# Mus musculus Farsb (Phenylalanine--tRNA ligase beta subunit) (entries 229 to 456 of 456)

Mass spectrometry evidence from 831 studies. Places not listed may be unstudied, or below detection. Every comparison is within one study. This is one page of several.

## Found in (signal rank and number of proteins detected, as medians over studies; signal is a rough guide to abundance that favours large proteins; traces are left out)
lung  rank 1300 of 5700 (19 studies, middle half 1000 to 1700)
right atrium  rank 1300 of 5500 (2 studies, 1100 to 1400)
bone marrow neutrophils  rank 1100 of 3700 (4 studies, 540 to 1900)
pre-B cells  rank 940 of 3000 (2 studies, 670 to 1200)
blood basophils  rank 1000 of 3700 (1 study)
hypothalamus  rank 1300 of 6000 (7 studies, 1200 to 1600)
cortical GFP-negative cells  rank 1100 of 3900 (2 studies, 410 to 1800)
pancreatic epithelial cells  rank 1300 of 5400 (1 study)
calvarial osteoblasts  rank 1200 of 4800 (1 study)
pulmonary artery smooth muscle cells  rank 820 of 2200 (1 study)
C2C12 myotubes  rank 1100 of 3700 (4 studies, 260 to 1500)
Hepa 1-6 cells  rank 1400 of 6100 (2 studies, 960 to 1800)
paw skin  rank 1500 of 6900 (2 studies, 1300 to 1700)
lung tumor-derived cells  rank 750 of 1800 (1 study)
diaphragm  rank 1400 of 6100 (1 study)
hepatocytes  rank 1100 of 3900 (5 studies, 480 to 1900)
muscle satellite cells  rank 940 of 2700 (1 study)
splenic CD4+ T cells  rank 740 of 1700 (1 study)
skeletal muscle fibers  rank 640 of 1200 (2 studies, 220 to 1100)
forepaw  rank 1100 of 3500 (1 study)
mini-oocytes  rank 1400 of 6000 (1 study)
cortex  rank 1100 of 3400 (4 studies, 850 to 1100)
left ventricle  rank 1300 of 4700 (6 studies, 980 to 1700)
dentate gyrus  rank 1200 of 3800 (2 studies, 1100 to 1200)
mesangial cells  rank 1100 of 3500 (1 study)
EpH4 cells  rank 800 of 1800 (1 study)
cerebellum  rank 1100 of 3600 (11 studies, middle half 1100 to 1300)
heart left ventricle  rank 1000 of 2900 (7 studies, 710 to 1300)
trachea  rank 640 of 1100 (1 study)
bone marrow-derived macrophages (Mus musculus with Mycobacterium avium)  rank 890 of 2100 (1 study)
glomerular endothelial cells  rank 1200 of 4000 (1 study)
suprachiasmatic nucleus  rank 760 of 1500 (1 study)
Hoxb8-derived neutrophils  rank 1200 of 3900 (1 study)
mast cells  rank 1600 of 6600 (1 study)
subcutaneous adipose tissue  rank 1600 of 6200 (2 studies, 1400 to 1700)
right ventricle  rank 1400 of 4800 (4 studies, 1000 to 1600)
heart  rank 1300 of 3900 (29 studies, middle half 1000 to 1700)
visceral adipose tissue  rank 1600 of 6300 (2 studies, 1400 to 1800)
cecum  rank 1300 of 4200 (1 study)
bone marrow inflammatory monocytes  rank 1700 of 6700 (1 study)
striatum  rank 1500 of 5400 (8 studies, middle half 1100 to 1800)
LSK hematopoietic stem and progenitor cells  rank 800 of 1500 (1 study)
activated T cells  rank 980 of 2300 (1 study)
colon crypt stem cells  rank 820 of 1600 (1 study)
calvaria  rank 1400 of 4600 (1 study)
synovial fluid cells  rank 1200 of 3100 (1 study)
rod photoreceptors  rank 680 of 1100 (1 study)
1-cell embryo  rank 1100 of 2500 (1 study)
aorta  rank 1300 of 4000 (4 studies, 1200 to 1700)
back skin  rank 1300 of 3600 (1 study)
frontal cortex  rank 1600 of 5400 (2 studies, 1300 to 1900)
gonadal white adipocytes  rank 1900 of 7600 (1 study)
oocytes and preimplantation embryos  rank 1100 of 2600 (1 study)
cochlea  rank 780 of 1300 (1 study)
2-cell embryo  rank 1000 of 2200 (1 study)
astrocytes  rank 1800 of 6800 (2 studies, 1100 to 2500)
bone marrow-derived dendritic cells  rank 1200 of 2900 (2 studies, 750 to 1600)
heart infarct border zone  rank 1200 of 2900 (1 study)
ventral tegmental area  rank 1300 of 3200 (1 study)
skin  rank 1200 of 2700 (3 studies, 960 to 1200)
hematopoietic stem cells  rank 880 of 1500 (3 studies, 700 to 1300)
soleus muscle  rank 1600 of 4800 (5 studies, 1100 to 1800)
kidney cortex  rank 930 of 1700 (1 study)
spinal cord  rank 1300 of 3300 (5 studies, 820 to 2100)
RIL-175 cells  rank 1000 of 1900 (1 study)
corpus callosum  rank 1700 of 5100 (2 studies, 1000 to 2300)
small intestine epithelium  rank 1500 of 4200 (2 studies)
motor cortex  rank 1100 of 2100 (1 study)
abscess interface (Mus musculus with Staphylococcus aureus)  rank 1100 of 2200 (1 study)
full-grown oocytes  rank 1300 of 3200 (2 studies, 1100 to 1600)
colon absorptive progenitor cells  rank 970 of 1600 (1 study)
kidney (Mus musculus with Mouse kidney parvovirus)  rank 1100 of 2100 (1 study)
olfactory bulb  rank 1500 of 3600 (3 studies, 1300 to 1800)
C2C12 myoblasts  rank 1000 of 1700 (1 study)
glomerulus  rank 1600 of 4200 (5 studies, 1300 to 1700)
medial prefrontal cortex  rank 1200 of 2400 (1 study)
blood myeloid cells  rank 1900 of 6000 (1 study)
fetal liver HSPCs  rank 1500 of 3800 (1 study)
granulosa cells  rank 1400 of 3200 (1 study)
aortic arch  rank 1100 of 1900 (2 studies, 930 to 1300)
mixed forebrain culture  rank 1500 of 3300 (1 study)
GT1-7 cells  rank 1600 of 3700 (1 study)
blood plasma  rank 1100 of 1700 (2 studies, 650 to 1600)
monocytic MDSCs  rank 1200 of 1900 (1 study)
rectus femoris muscle  rank 1500 of 2700 (1 study)
aortic root  rank 1400 of 2400 (1 study)
cecal submucosal edema  rank 1300 of 2100 (1 study)
intestinal epithelial cells  rank 2400 of 7300 (1 study)
tibialis anterior muscle  rank 1300 of 2000 (3 studies, 900 to 1300)
nucleus accumbens  rank 1200 of 1900 (3 studies, 860 to 1300)
superior mesenteric artery  rank 1400 of 2400 (1 study)
cerebrospinal fluid  rank 1600 of 2800 (1 study)
sciatic nerve  rank 2200 of 5500 (6 studies, 660 to 2800)
nucleus pulposus  rank 2000 of 4300 (1 study)
saliva  rank 1600 of 2700 (1 study)
intestinal crypts  rank 1900 of 3800 (2 studies, 1500 to 2300)
liver-recruited macrophages  rank 2200 of 4600 (1 study)
circle of Willis  rank 2100 of 4000 (1 study)
mammary xenograft tumor (Homo sapiens with Mus musculus)  rank 3000 of 8100 (1 study)
tendon  rank 1900 of 3000 (2 studies, 1400 to 2400)
hippocampal graft (Homo sapiens with Mus musculus)  rank 4200 of 7600 (1 study)

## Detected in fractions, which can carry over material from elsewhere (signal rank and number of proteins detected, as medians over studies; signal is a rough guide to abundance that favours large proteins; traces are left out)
J774 macrophages, light membranes  rank 52 of 3100 (1 study)
retina, membranes  rank 180 of 4200 (1 study)
retina photoreceptor segments, photoreceptor segments  rank 200 of 3000 (1 study)
liver, extracellular vesicles  rank 180 of 1400 (1 study)
cortical neurons, membranes  rank 260 of 1900 (1 study)
small intestinal epithelial cells, cytosol  rank 430 of 4900 (1 study)
stem cells, chromatin  rank 400 of 4300 (1 study)
liver, nuclear extract  rank 500 of 6500 (1 study)
retina outer nuclear layer, outer nuclear layer  rank 360 of 3200 (1 study)
heart left ventricle, soluble fraction  rank 410 of 3800 (1 study)
mesothelial cells, cytosol  rank 460 of 4200 (1 study)
bone marrow, cytoplasm  rank 620 of 7300 (1 study)
pachytene/diplotene/diakinesis spermatocytes, chromatin  rank 330 of 2000 (1 study)
liver, post-nuclear supernatant  rank 470 of 3800 (1 study)
embryonic stem cells, nucleus  rank 510 of 4200 (3 studies, 420 to 810)
brain endothelial cells, extracellular vesicles  rank 550 of 4900 (1 study)
embryonic stem cells, cytosol  rank 450 of 3300 (1 study)
cerebral cortex, synaptic fraction  rank 330 of 1700 (1 study)
heart, decellularized extracellular matrix  rank 420 of 2600 (1 study)
MH-S cells, extracellular vesicles  rank 550 of 4300 (1 study)
liver, cytoplasm  rank 700 of 6600 (1 study)
C2C12 cells, cytoplasm  rank 740 of 6900 (1 study)
bone marrow c-Kit+ cells, culture medium  rank 290 of 1000 (1 study)
mesothelial cells, membranes  rank 690 of 6000 (1 study)
embryonic stem cells, nuclear extract  rank 520 of 3200 (2 studies, 290 to 740)
macrophages, ribosomes  rank 380 of 1400 (1 study)
leptotene/zygotene spermatocytes, chromatin  rank 410 of 1700 (1 study)
cerebral cortex, cytosol  rank 950 of 8200 (1 study)
neocortex, 80S ribosomes  rank 510 of 2200 (1 study)
SCLC cells, extracellular vesicles  rank 520 of 2300 (1 study)
primary myoblasts, cytoplasm  rank 670 of 3800 (1 study)
lung, nuclear extract  rank 940 of 7400 (1 study)
frontal cortex, synaptosomes  rank 600 of 3000 (1 study)
cortical neuron soma, soma  rank 850 of 5800 (1 study)
iKras PDAC cells, RNA-bound proteins (OOPS interface)  rank 540 of 2200 (1 study)
hippocampus, cytosol  rank 1100 of 7800 (1 study)
gastrocnemius muscle, soluble fraction  rank 800 of 4300 (1 study)
pancreas, soluble fraction  rank 810 of 4000 (1 study)
dermal microvascular endothelial cells, extracellular vesicles  rank 740 of 3300 (1 study)
embryonic fibroblasts, membranes  rank 790 of 3700 (1 study)
hepatic stellate cells, cytosol  rank 730 of 3100 (1 study)
hippocampus, synaptosomes  rank 920 of 4800 (3 studies, 780 to 1600)
liver, pericentric heterochromatin  rank 620 of 2100 (1 study)
small intestinal epithelial cells, membranes  rank 1100 of 6400 (1 study)
liver, mitochondria  rank 700 of 2700 (1 study)
pancreatic cancer cells, culture medium  rank 720 of 2800 (1 study)
kidney, nuclear extract  rank 1200 of 7200 (1 study)
inferior colliculus, synaptosome-enriched P2 fraction  rank 960 of 4700 (1 study)
brain, membranes  rank 960 of 4300 (2 studies, 830 to 1100)
iKras PDAC cells, OOPS organic phase  rank 770 of 2600 (1 study)
epiblast stem cells, chromatin  rank 950 of 4000 (1 study)
liver, membranes  rank 940 of 3500 (1 study)
pluripotent stem cells, chromatin  rank 1200 of 5600 (1 study)
astrocytes, culture medium  rank 960 of 3400 (1 study)
lung, extracellular vesicles  rank 1000 of 3600 (1 study)
embryonic stem cells, chromatin  rank 1400 of 6100 (2 studies, 1100 to 1600)
cerebral cortex, synaptosomes  rank 1400 of 6400 (2 studies, 920 to 1900)
heart, membranes  rank 1400 of 4900 (1 study)
cerebral cortex, synaptoneurosomes  rank 2000 of 8600 (1 study)
bone marrow, membranes  rank 2100 of 8500 (1 study)
gonadal white adipocytes, culture medium  rank 1900 of 6900 (1 study)
brain microvessels, microvascular fragments  rank 2300 of 9100 (1 study)

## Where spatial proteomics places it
nucleus  liver

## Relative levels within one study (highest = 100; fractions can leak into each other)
blastocyst 100, morula 60, 8-cell embryo 16, 1-cell embryo 13, down to metaphase II oocytes 8
thymus 100, spleen 83, lung 21, kidney 8
blastocyst 100, morula 83, 8-cell embryo 73, 4-cell embryo 56, down to MII oocytes 47
muscle-tendon junction 100, skeletal muscle 94, tendon 16
BV-2 cells 100, cultured microglia 65, microglia 46
dorsal root ganglion 100, dorsal spinal cord 29, paw skin 28, sciatic nerve 20
fractions of neural stem cells: cytosol 100, whole 56, nucleus 40
fractions of 4T1 cells: 2800 g pellet 100, large extracellular vesicles 69, small extracellular vesicles 36, blebbisomes 24, down to motile vesicles 4

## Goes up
trametinib plus nintedanib (3 days) vs untreated [secreted proteins in concentrated culture supernatant of mouse 9091 pancreatic cancer cells]: 1.9× (n=3)
trametinib plus nintedanib (7 days) vs untreated [secreted proteins in concentrated culture supernatant of mouse 9091 pancreatic cancer cells]: 1.5× (n=3)
activated vs naive [primary B cells from mouse lymph nodes]: 1.6× (n=3)
blastocyst vs full-grown oocyte [blastocysts from C57BL/6J female x PWK/PhJ male mice, cultured in vitro from 8-cell embryos vs full-grown oocytes of C57BL/6J female mice]: 2.8× (n=2)
C. rodentium-attached vs non-attached cells, wild-type infection at 6 dpi [EpCAM+ colonic epithelial cells sorted from distal colon of C57BL/6 mice]: 1.6× (n=3)
C. rodentium-attached vs non-attached cells, CRM12 infection at 6 dpi [EpCAM+ colonic epithelial cells sorted from distal colon of C57BL/6 mice]: 1.4× (n=3)
4 weeks high-fat diet then 4 weeks chow vs 8 weeks regular chow [epididymal visceral white adipose tissue of mice]: 1.6× (n=5)
medium from Atg7 knockout adipocytes vs medium from wild type adipocytes, both on high-fat diet [medium conditioned for 24 h by gonadal white adipose tissue adipocytes from high-fat-diet-fed mice]: 2× (n=4)
Coxiella burnetii infection vs uninfected [extracellular vesicles from J774 mouse macrophage cultures]: 1.8×
Ndufs4 knockout vs non-targeting control [allograft tumors of mouse melanoma cells grown in C57BL/6 mice]: 1.4× (n=4)
morula vs 8-cell embryo [mouse oocytes and pre-implantation embryos, zona pellucida removed]: 3.7× (n=2)
24 h 2D culture of primary hepatocytes vs whole liver [primary hepatocytes isolated from liver of adult male C57BL/6NTac mice and 2D-cultured vs liver of adult male C57BL/6NTac mice]: 3.8× (n=8)
cold (5 °C) vs thermoneutral (30 °C), 3 weeks [subcutaneous white adipose tissue of male C57BL/6J mice]: 1.5× (n=5)

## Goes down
low-quality vs standard-quality feeder layer, medium at 16 h [conditioned medium of lethally irradiated mouse 3T3-J2 fibroblast feeder cells]: 3.4× (n=3)
3 months vs 1 month old, wild type [crude synaptic vesicle fraction from brains of mice]: 1.7× (n=3)
high-fat diet vs normal chow diet [interscapular brown adipose tissue of mice]: 1.4× (n=4)
12 weeks high-fat diet vs chow diet, in wild type [brown adipose tissue of mice]: 1.3× (n=4)
insulin (10 nM, 6 h) vs untreated [conditioned serum-free medium of differentiated C2C12 myotubes]: 1.5× (n=5)
CYLD-deficient vs wild-type, day 4 of reprogramming [mouse embryonic fibroblasts and early iPSC colonies during reprogramming with Yamanaka factors]: 1.6× (n=3)
cycloheximide (12 h) vs untreated (12 h) [cultured early preimplantation embryos of mice]: 1.5× (n=2)
COX10 knockout vs wild type [gastrocnemius muscle of adult male mice]: 1.6× (n=3)
high-fat diet-induced obesity vs chow-fed control [inguinal white adipose tissue of adult male C57BL/6J mice]: 1.7× (n=5)
CCl4 vs olive oil control [liver of male C57BL/6 mice]: 1.4× (n=3)
32 °C vs 37 °C, both in 350 mOsm/l medium [quiescent primary lung fibroblasts from mice, grown to confluence in culture]: 1.4× (n=2)
postnatal day 5 vs day 2 [oocytes isolated from mouse ovaries]: 1.7× (n=6)
Maea conditional knockout (Vav1-Cre) vs wild type [sorted blood reticulocytes of mice]: 1.3× (n=2)

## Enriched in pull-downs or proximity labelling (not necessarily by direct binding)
anti-EZH2 pull-down vs IgG control [immunoprecipitates from the cytoplasmic fraction of mouse B16 melanoma cells]: quantified only in EZH2 IP (n=3)
BioID2-CLUH vs GFP-BioID2 [streptavidin pull-downs of biotinylated proteins from embryoid bodies derived from mouse E14 embryonic stem cells]: 12× (n=3)
BioID2-CLUH vs GFP-BioID2 [streptavidin pull-downs of biotinylated proteins from mouse E14 embryonic stem cells]: 5.2× (n=3)
GR ChIP vs IgG ChIP, low-fat diet [anti-GR chromatin pull-downs from liver of mice on a low-fat diet vs anti-IgG chromatin pull-downs from liver of mice on a low-fat diet]: quantified only in LF GR (n=3)
GR ChIP vs IgG ChIP, high-fat diet [anti-GR chromatin pull-downs from liver of mice on a high-fat diet vs anti-IgG chromatin pull-downs from liver of mice on a high-fat diet]: 290× (n=3)
B2 SINE 5' fragment RNA pull-down vs biotin-only pull-down [sciatic nerve axoplasm of mice, pulled down with biotinylated RNA]: 3.4× (n=3)
B2 SINE 3' fragment RNA pull-down vs biotin-only pull-down [sciatic nerve axoplasm of mice, pulled down with biotinylated RNA]: 2.4× (n=3)

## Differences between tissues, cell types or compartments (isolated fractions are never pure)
MoVes vs small EVs [extracellular vesicles from mouse 4T1 breast cancer cells]: 8.4× lower (n=3)
MoVes vs large EVs [extracellular vesicles from mouse 4T1 breast cancer cells]: 20× lower (n=3)
brain capillary fraction vs whole brain lysate [Mus musculus]: 2.3× lower (n=4)
dorsal spinal cord vs dorsal root ganglia [Mus musculus]: 3.4× lower (n=6)
kidney vs liver, ZT4 [Mus musculus nuclear extract]: 2.9× lower (n=3)
kidney vs liver, ZT7 [Mus musculus nuclear extract]: 1.6× lower (n=3)
liver vs brain [Mus musculus]: 1.7× higher (n=2)
liver vs brain [Mus musculus]: 1.6× higher (n=2)
lung vs kidney [Mus musculus]: 2.1× higher (n=3)
lung vs liver, ZT7 [Mus musculus nuclear extract]: 2.5× lower (n=3)
lung vs liver, ZT10 [Mus musculus nuclear extract]: 2.7× lower (n=3)
nucleus vs cytosol [mouse neural stem cells]: 2.4× lower (n=4)
outer nuclear layer vs photoreceptor segments, in control mice [Mus musculus]: 2.2× lower (n=6)
type IIb vs type I fibers [myosin-heavy-chain-immunolabeled, laser-microdissected skeletal muscle fibers from soleus and tibialis anterior of wild-type mice]: 8.6× higher (n=15)
type IIx vs type I fibers [myosin-heavy-chain-immunolabeled, laser-microdissected skeletal muscle fibers from soleus and tibialis anterior of wild-type mice]: 4.1× higher (n=13)
type IIx vs type IIb fibers [myosin-heavy-chain-immunolabeled, laser-microdissected skeletal muscle fibers from soleus and tibialis anterior of wild-type mice]: 2.2× lower (n=13)
epithelial cell-enriched fraction vs whole jejunum tissue [Mus musculus]: 1.7× lower (n=9)
TIS vs parental cell lysate [Mus musculus T-cell blasts]: 17× lower (n=3)
exosomes vs parental cell lysate [Mus musculus T-cell blasts]: 25× lower (n=3)
TIS vs parental cell lysate [Mus musculus T-cell blasts]: 18× lower (n=3)
exosomes vs parental cell lysate [Mus musculus T-cell blasts]: 2.5× lower (n=3)
tendon vs central muscle [soleus muscle of mice, dissected into parts]: 4.9× lower (n=4)
tendon vs muscle-tendon junction [soleus muscle of mice, dissected into parts]: 5.1× lower (n=4)